**ATP5F1AZ ATP synthase subunit alpha, Gallus gallus**

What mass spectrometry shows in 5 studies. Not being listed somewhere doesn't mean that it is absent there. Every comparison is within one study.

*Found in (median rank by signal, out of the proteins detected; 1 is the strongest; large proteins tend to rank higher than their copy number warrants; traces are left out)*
liver | #16 of 5300 (1 study)
DT40 cells | #21 of 4100 (1 study)
brain | #32 of 6300 (1 study)
breast muscle | #40 of 400 (1 study)
embryonic fibroblasts | #1000 of 2300 (1 study)

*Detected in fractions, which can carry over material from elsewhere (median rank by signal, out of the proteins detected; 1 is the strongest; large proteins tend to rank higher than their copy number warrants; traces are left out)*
DT40 cells, chromatin | #990 of 4200 (1 study)